PG 17:0_18:2

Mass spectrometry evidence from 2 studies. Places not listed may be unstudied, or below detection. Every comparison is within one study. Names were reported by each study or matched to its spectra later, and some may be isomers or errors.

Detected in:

• liver (Mus musculus)	1 study
• liver tumor (Mus musculus)	1 study

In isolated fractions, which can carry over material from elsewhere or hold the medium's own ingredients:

• heart, mitochondria (Mus musculus)	1 study